## Small molecules identified in feces of zoo-housed chimpanzees (Pan troglodytes)

Fresh feces from chimpanzees at a zoological center were suspended in anaerobic buffered saline with glycerol and analysed by untargeted LC–MS/MS. Compounds were named by matching fragment spectra to libraries and represent only a small, identifiable part of the fecal chemistry. Chimpanzees are omnivorous great apes with a largely fruit- and plant-based diet.

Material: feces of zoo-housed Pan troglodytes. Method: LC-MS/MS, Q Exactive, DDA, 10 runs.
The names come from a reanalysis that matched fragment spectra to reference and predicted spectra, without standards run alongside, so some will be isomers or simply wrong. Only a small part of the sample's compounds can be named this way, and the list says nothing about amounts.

12-Ketolithocholic acid; identified in 10 of 10 runs
Citrulline; identified in 10 of 10 runs
Enterolactone; identified in 10 of 10 runs
Glutamic acid; identified in 10 of 10 runs
Loliolide; identified in 10 of 10 runs
N-Acetylglutamic acid; identified in 10 of 10 runs
Pantothenic acid; identified in 10 of 10 runs
Lithocholic acid; identified in 9 of 10 runs
Jasmonic acid; identified in 8 of 10 runs
Glycocholic acid; identified in 7 of 10 runs
Aspartic acid; identified in 6 of 10 runs
Phenylacetylglutamic acid; identified in 6 of 10 runs
Thr-Phe; identified in 6 of 10 runs
Tyrosine; identified in 6 of 10 runs
Tyrosyl-proline; identified in 6 of 10 runs
FMN; identified in 4 of 10 runs
Arginine; identified in 3 of 10 runs
Tetrahydroharman-3-carboxylic acid; identified in 3 of 10 runs
Methionine sulfoxide; identified in 2 of 10 runs

Bacterially transformed bile acids such as lithocholic and 12-ketolithocholic acid appear alongside the conjugated bile acid glycocholic acid. Plant-linked compounds like enterolactone, jasmonic acid and loliolide reflect the diet, and phenylacetylglutamic acid is a conjugate of a microbial phenylalanine breakdown product.